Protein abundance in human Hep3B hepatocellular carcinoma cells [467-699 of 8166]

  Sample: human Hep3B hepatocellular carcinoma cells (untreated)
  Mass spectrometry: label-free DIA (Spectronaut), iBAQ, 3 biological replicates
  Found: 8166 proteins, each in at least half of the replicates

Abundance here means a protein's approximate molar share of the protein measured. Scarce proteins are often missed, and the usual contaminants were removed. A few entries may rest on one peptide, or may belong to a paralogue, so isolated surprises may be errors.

| gene | protein name | abundance (%) |
| --- | --- | --- |
| TAX1BP3 | Tax1-binding protein 3 | 0.029 |
| FKBP2 | Peptidyl-prolyl cis-trans isomerase FKBP2 | 0.029 |
| ATP5F1C | ATP synthase F(1) complex subunit gamma, mitochondrial | 0.029 |
| SERBP1 | SERPINE1 mRNA-binding protein 1 | 0.029 |
| PTMS | Parathymosin | 0.029 |
| ARCN1 | Coatomer subunit delta | 0.029 |
| MCM7 | DNA replication licensing factor MCM7 | 0.029 |
| DDAH2 | Putative hydrolase DDAH2 | 0.029 |
| CARHSP1 | Calcium-regulated heat-stable protein 1 | 0.028 |
| SNRPA1 | U2 small nuclear ribonucleoprotein A' | 0.028 |
| MYL6 | Myosin light polypeptide 6 | 0.028 |
| MPST | 3-mercaptopyruvate sulfurtransferase | 0.028 |
| TRA2B | Transformer-2 protein homolog beta | 0.028 |
| PRKAR1A | cAMP-dependent protein kinase type I-alpha regulatory subunit | 0.028 |
| CAPNS1 | Calpain small subunit 1 | 0.028 |
| COPZ1 | Coatomer subunit zeta-1 | 0.028 |
| MAGI3 | Membrane-associated guanylate kinase, WW and PDZ domain-containing protein 3 | 0.028 |
| RALY | RNA-binding protein Raly | 0.028 |
| PSME3 | Proteasome activator complex subunit 3 | 0.028 |
| UGP2 | UTP--glucose-1-phosphate uridylyltransferase | 0.028 |
| PSPC1 | Paraspeckle component 1 | 0.028 |
| CORO1C | Coronin-1C | 0.027 |
| PUF60 | Poly(U)-binding-splicing factor PUF60 | 0.027 |
| SF1 | Splicing factor 1 | 0.027 |
| RANGAP1 | Ran GTPase-activating protein 1 | 0.027 |
| HNRNPH3 | Heterogeneous nuclear ribonucleoprotein H3 | 0.027 |
| TMSB4X | Thymosin beta-4 | 0.027 |
| ANXA11 | Annexin A11 | 0.027 |
| LRPPRC | Leucine-rich PPR motif-containing protein, mitochondrial | 0.027 |
| PSME1 | Proteasome activator complex subunit 1 | 0.027 |
| PNP | Purine nucleoside phosphorylase | 0.027 |
| CKAP4 | Cytoskeleton-associated protein 4 | 0.027 |
| CBS | Cystathionine beta-synthase | 0.027 |
| EIF3F | Eukaryotic translation initiation factor 3 subunit F | 0.027 |
| PPP1CA | Serine/threonine-protein phosphatase PP1-alpha catalytic subunit | 0.026 |
| AHSA1 | Activator of 90 kDa heat shock protein ATPase homolog 1 | 0.026 |
| FAM110D | Protein FAM110D | 0.026 |
| SNU13 | NHP2-like protein 1 | 0.026 |
| QPRT | Nicotinate-nucleotide pyrophosphorylase [carboxylating] | 0.026 |
| SUMO1 | Small ubiquitin-related modifier 1 | 0.026 |
| MCM3 | DNA replication licensing factor MCM3 | 0.026 |
| SH3BGRL3 | SH3 domain-binding glutamic acid-rich-like protein 3 | 0.026 |
| ATP1B1 | Sodium/potassium-transporting ATPase subunit beta-1 | 0.026 |
| EIF3A | Eukaryotic translation initiation factor 3 subunit A | 0.025 |
| U2AF1 | Splicing factor U2AF 35 kDa subunit | 0.025 |
| CALU | Calumenin | 0.025 |
| MTCH2 | Mitochondrial carrier homolog 2 | 0.025 |
| VTA1 | Vacuolar protein sorting-associated protein VTA1 homolog | 0.025 |
| APOE | Apolipoprotein E | 0.025 |
| SSRP1 | FACT complex subunit SSRP1 | 0.025 |
| BUB3 | Mitotic checkpoint protein BUB3 | 0.025 |
| DBN1 | Drebrin | 0.025 |
| HMGA1 | High mobility group protein HMG-I/HMG-Y | 0.025 |
| VAPA | Vesicle-associated membrane protein-associated protein A | 0.025 |
| UFM1 | Ubiquitin-fold modifier 1 | 0.025 |
| EIF3I | Eukaryotic translation initiation factor 3 subunit I | 0.025 |
| PPA1 | Inorganic pyrophosphatase | 0.025 |
| EIF4G1 | Eukaryotic translation initiation factor 4 gamma 1 | 0.025 |
| PSMC4 | 26S proteasome regulatory subunit 6B | 0.025 |
| ATP1A1 | Sodium/potassium-transporting ATPase subunit alpha-1 | 0.025 |
| UBE2M | NEDD8-conjugating enzyme Ubc12 | 0.025 |
| ADH5 | Alcohol dehydrogenase class-3 | 0.024 |
| OCIAD1 | OCIA domain-containing protein 1 | 0.024 |
| PCBD1 | Pterin-4-alpha-carbinolamine dehydratase | 0.024 |
| SOD1 | Superoxide dismutase [Cu-Zn] | 0.024 |
| UBE2D2 | Ubiquitin-conjugating enzyme E2 D2 | 0.024 |
| DNAJB1 | DnaJ homolog subfamily B member 1 | 0.024 |
| CDKN2A | Cyclin-dependent kinase inhibitor 2A | 0.024 |
| PSMB5 | Proteasome subunit beta type-5 | 0.024 |
| EDF1 | Endothelial differentiation-related factor 1 | 0.024 |
| ANP32E | Acidic leucine-rich nuclear phosphoprotein 32 family member E | 0.024 |
| SH3GL1 | Endophilin-A2 | 0.024 |
| PSMB3 | Proteasome subunit beta type-3 | 0.024 |
| HAUS4 | HAUS augmin-like complex subunit 4 | 0.024 |
| BZW2 | eIF5-mimic protein 1 | 0.024 |
| GNPDA2 | Glucosamine-6-phosphate deaminase 2 | 0.024 |
| ATP5F1D | ATP synthase F(1) complex subunit delta, mitochondrial | 0.024 |
| PSMD2 | 26S proteasome non-ATPase regulatory subunit 2 | 0.024 |
| SKP1 | S-phase kinase-associated protein 1 | 0.024 |
| RBM4B | RNA-binding protein 4B | 0.024 |
| ACOT13 | Acyl-coenzyme A thioesterase 13 | 0.024 |
| CLTA | Clathrin light chain A | 0.024 |
| GLOD4 | Glyoxalase domain-containing protein 4 | 0.023 |
| TMEM33 | Transmembrane protein 33 | 0.023 |
| AIP | AH receptor-interacting protein | 0.023 |
| PSMB4 | Proteasome subunit beta type-4 | 0.023 |
| HNRNPUL2 | Heterogeneous nuclear ribonucleoprotein U-like protein 2 | 0.023 |
| SF3B6 | Splicing factor 3B subunit 6 | 0.023 |
| CAT | Catalase | 0.023 |
| HSD17B12 | Very-long-chain 3-oxoacyl-CoA reductase | 0.023 |
| TPD52L2 | Tumor protein D54 | 0.023 |
| NARS1 | Asparagine--tRNA ligase, cytoplasmic | 0.023 |
| RPN2 | Dolichyl-diphosphooligosaccharide--protein glycosyltransferase subunit 2 | 0.023 |
| HSPH1 | Heat shock protein 105 kDa | 0.023 |
| TCEA1 | Transcription elongation factor A protein 1 | 0.023 |
| TMEM109 | Voltage-gated monoatomic cation channel TMEM109 | 0.023 |
| LAP3 | Cytosol aminopeptidase | 0.023 |
| SEC22B | Vesicle-trafficking protein SEC22b | 0.023 |
| PSMA2 | Proteasome subunit alpha type-2 | 0.023 |
| ARPC5 | Actin-related protein 2/3 complex subunit 5 | 0.022 |
| MARCKS | Myristoylated alanine-rich C-kinase substrate | 0.022 |
| SNRPB | Small nuclear ribonucleoprotein-associated proteins B and B' | 0.022 |
| TLN1 | Talin-1 | 0.022 |
| PPP2CB | Serine/threonine-protein phosphatase 2A catalytic subunit beta isoform | 0.022 |
| COX7A2 | Cytochrome c oxidase subunit 7A2, mitochondrial | 0.022 |
| PEPD | Xaa-Pro dipeptidase | 0.022 |
| PPIL1 | Peptidyl-prolyl cis-trans isomerase-like 1 | 0.022 |
| ENAH | Protein enabled homolog | 0.022 |
| EIF2S2 | Eukaryotic translation initiation factor 2 subunit 2 | 0.022 |
| AIFM1 | Apoptosis-inducing factor 1, mitochondrial | 0.022 |
| TOP1 | DNA topoisomerase 1 | 0.022 |
| CRIP2 | Cysteine-rich protein 2 | 0.022 |
| MTHFD1 | C-1-tetrahydrofolate synthase, cytoplasmic | 0.022 |
| SEPTIN11 | Septin-11 | 0.022 |
| LAD1 | Ladinin-1 | 0.021 |
| ADSS2 | Adenylosuccinate synthetase isozyme 2 | 0.021 |
| UFC1 | Ubiquitin-fold modifier-conjugating enzyme 1 | 0.021 |
| SSB | Lupus La protein | 0.021 |
| MCM4 | DNA replication licensing factor MCM4 | 0.021 |
| HYOU1 | Hypoxia up-regulated protein 1 | 0.021 |
| CHP1 | Calcineurin B homologous protein 1 | 0.021 |
| DAD1 | Dolichyl-diphosphooligosaccharide--protein glycosyltransferase subunit DAD1 | 0.021 |
| UFD1 | Ubiquitin recognition factor in ER-associated degradation protein 1 | 0.021 |
| TXNDC12 | Thioredoxin domain-containing protein 12 | 0.021 |
| CNDP2 | Cytosolic non-specific dipeptidase | 0.021 |
| NIPSNAP1 | Protein NipSnap homolog 1 | 0.021 |
| F11R | Junctional adhesion molecule A | 0.021 |
| RCN1 | Reticulocalbin-1 | 0.021 |
| STRAP | Serine-threonine kinase receptor-associated protein | 0.021 |
| DEK | Protein DEK | 0.021 |
| OTUB1 | Ubiquitin thioesterase OTUB1 | 0.021 |
| ARF4 | ADP-ribosylation factor 4 | 0.021 |
| DAZAP1 | DAZ-associated protein 1 | 0.021 |
| HMGN3 | High mobility group nucleosome-binding domain-containing protein 3 | 0.021 |
| G3BP2 | Ras GTPase-activating protein-binding protein 2 | 0.021 |
| OLA1 | Obg-like ATPase 1 | 0.021 |
| DUSP3 | Dual specificity protein phosphatase 3 | 0.021 |
| MAT2A | S-adenosylmethionine synthase isoform type-2 | 0.02 |
| PSMD13 | 26S proteasome non-ATPase regulatory subunit 13 | 0.02 |
| PRKDC | DNA-dependent protein kinase catalytic subunit | 0.02 |
| EWSR1 | RNA-binding protein EWS | 0.02 |
| SEC61G | Protein transport protein Sec61 subunit gamma | 0.02 |
| HMGA2 | High mobility group protein HMGI-C | 0.02 |
| MCM2 | DNA replication licensing factor MCM2 | 0.02 |
| SERPINB1 | Leukocyte elastase inhibitor | 0.02 |
| HSD17B10 | 3-hydroxyacyl-CoA dehydrogenase type-2 | 0.02 |
| NUDT5 | ADP-sugar pyrophosphatase | 0.02 |
| NUDT21 | Cleavage and polyadenylation specificity factor subunit 5 | 0.02 |
| CNPY2 | Protein canopy homolog 2 | 0.02 |
| EIF4A2 | Eukaryotic initiation factor 4A-II | 0.02 |
| DYNLL1 | Dynein light chain 1, cytoplasmic | 0.02 |
| FH | Fumarate hydratase, mitochondrial | 0.02 |
| PAFAH1B2 | Platelet-activating factor acetylhydrolase IB subunit alpha2 | 0.02 |
| DCTN2 | Dynactin subunit 2 | 0.02 |
| HDLBP | Vigilin | 0.02 |
| GSPT1 | Eukaryotic peptide chain release factor GTP-binding subunit ERF3A | 0.02 |
| TFRC | Transferrin receptor protein 1 | 0.019 |
| EEF1A2 | Elongation factor 1-alpha 2 | 0.019 |
| CSE1L | Exportin-2 | 0.019 |
| SNRPA | U1 small nuclear ribonucleoprotein A | 0.019 |
| EPRS1 | Bifunctional glutamate/proline--tRNA ligase | 0.019 |
| CPSF6 | Cleavage and polyadenylation specificity factor subunit 6 | 0.019 |
| COPA | Coatomer subunit alpha | 0.019 |
| U2SURP | U2 snRNP-associated SURP motif-containing protein | 0.019 |
| ASNS | Asparagine synthetase [glutamine-hydrolyzing] | 0.019 |
| ACAT1 | Acetyl-CoA acetyltransferase, mitochondrial | 0.019 |
| MAP4 | Microtubule-associated protein 4 | 0.019 |
| PSMD14 | 26S proteasome non-ATPase regulatory subunit 14 | 0.019 |
| ACAA2 | 3-ketoacyl-CoA thiolase, mitochondrial | 0.019 |
| SEPTIN7 | Septin-7 | 0.019 |
| MRPL11 | Large ribosomal subunit protein uL11m | 0.019 |
| RALB | Ras-related protein Ral-B | 0.019 |
| IPO5 | Importin-5 | 0.019 |
| DHCR7 | 7-dehydrocholesterol reductase | 0.019 |
| RNPS1 | RNA-binding protein with serine-rich domain 1 | 0.019 |
| PLD3 | 5'-3' exonuclease PLD3 | 0.019 |
| MAPK1 | Mitogen-activated protein kinase 1 | 0.019 |
| TPM1 | Tropomyosin alpha-1 chain | 0.019 |
| PSMD3 | 26S proteasome non-ATPase regulatory subunit 3 | 0.019 |
| ARPC2 | Actin-related protein 2/3 complex subunit 2 | 0.019 |
| PSMA3 | Proteasome subunit alpha type-3 | 0.019 |
| HNRNPR | Heterogeneous nuclear ribonucleoprotein R | 0.019 |
| EIF3J | Eukaryotic translation initiation factor 3 subunit J | 0.019 |
| LSM7 | U6 snRNA-associated Sm-like protein LSm7 | 0.019 |
| ADRM1 | Proteasomal ubiquitin receptor ADRM1 | 0.018 |
| ECI1 | Enoyl-CoA delta isomerase 1, mitochondrial | 0.018 |
| TSN | Translin | 0.018 |
| RTN4 | Reticulon-4 | 0.018 |
| ABCF1 | ATP-binding cassette sub-family F member 1 | 0.018 |
| FUBP1 | Far upstream element-binding protein 1 | 0.018 |
| SNX3 | Sorting nexin-3 | 0.018 |
| MCM6 | DNA replication licensing factor MCM6 | 0.018 |
| TRMT112 | Multifunctional methyltransferase subunit TRM112-like protein | 0.018 |
| SAR1A | Small COPII coat GTPase SAR1A | 0.018 |
| NPEPPS | Puromycin-sensitive aminopeptidase | 0.018 |
| MAL2 | Protein MAL2 | 0.018 |
| BLVRA | Biliverdin reductase A | 0.018 |
| ECHS1 | Enoyl-CoA hydratase, mitochondrial | 0.018 |
| SLC3A2 | Amino acid transporter heavy chain SLC3A2 | 0.018 |
| CPNE1 | Copine-1 | 0.018 |
| PYM1 | Partner of Y14 and mago | 0.018 |
| TMED10 | Transmembrane emp24 domain-containing protein 10 | 0.018 |
| ACADVL | Very long-chain specific acyl-CoA dehydrogenase, mitochondrial | 0.018 |
| POR | NADPH--cytochrome P450 reductase | 0.018 |
| ALDH7A1 | Alpha-aminoadipic semialdehyde dehydrogenase | 0.018 |
| EML4 | Echinoderm microtubule-associated protein-like 4 | 0.018 |
| HADHB | Trifunctional enzyme subunit beta, mitochondrial | 0.018 |
| PSMD4 | 26S proteasome non-ATPase regulatory subunit 4 | 0.018 |
| ETF1 | Eukaryotic peptide chain release factor subunit 1 | 0.018 |
| TXNL1 | Thioredoxin-like protein 1 | 0.018 |
| DAG1 | Dystroglycan 1 | 0.018 |
| LONP1 | Lon protease homolog, mitochondrial | 0.018 |
| CDC42 | Cell division control protein 42 homolog | 0.018 |
| PSMB7 | Proteasome subunit beta type-7 | 0.018 |
| SRSF11 | Serine/arginine-rich splicing factor 11 | 0.018 |
| ENSA | Alpha-endosulfine | 0.018 |
| RAB5A | Ras-related protein Rab-5A | 0.018 |
| MYL6B | Myosin light chain 6B | 0.018 |
| ALDOC | Fructose-bisphosphate aldolase C | 0.018 |
| TUBB6 | Tubulin beta-6 chain | 0.017 |
| TARDBP | TAR DNA-binding protein 43 | 0.017 |
| LYPLA2 | Acyl-protein thioesterase 2 | 0.017 |
| CAND1 | Cullin-associated NEDD8-dissociated protein 1 | 0.017 |
| EIF4E | Eukaryotic translation initiation factor 4E | 0.017 |
| TFG | Protein TFG | 0.017 |
| CREB1 | Cyclic AMP-responsive element-binding protein 1 | 0.017 |
| CALD1 | Caldesmon | 0.017 |
| EIF5 | Eukaryotic translation initiation factor 5 | 0.017 |
| PABPN1 | Polyadenylate-binding protein 2 | 0.017 |
| RARS1 | Arginine--tRNA ligase, cytoplasmic | 0.017 |
| SF3B1 | Splicing factor 3B subunit 1 | 0.017 |
| HNRNPAB | Heterogeneous nuclear ribonucleoprotein A/B | 0.017 |
| AARS1 | Alanine--tRNA ligase, cytoplasmic | 0.017 |